Tradd Tumor necrosis factor receptor type 1-associated DEATH domain protein in Rattus norvegicus

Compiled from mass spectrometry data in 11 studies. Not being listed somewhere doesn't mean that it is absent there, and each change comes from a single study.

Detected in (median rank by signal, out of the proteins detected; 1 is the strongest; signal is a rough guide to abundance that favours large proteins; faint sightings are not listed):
  NR8383 cells | #1700 of 6000 (1 study)
  astrocytes | #1800 of 3700 (1 study)
  lung | #2800 of 7600 (2 studies, 2700 to 3000)
  bone marrow mesenchymal stromal cells | #3700 of 7300 (1 study)
  liver | #3500 of 5300 (2 studies, 2200 to 4700)
  cultured neuronal cells | #3800 of 6300 (1 study)
  kidney | #3900 of 6500 (2 studies, 3300 to 4600)
  kidney tubules | #4100 of 5900 (1 study)

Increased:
  hippocampus of 8.5-month-old male rats | NHE6 knockout vs wild type | 1.5× (n=7)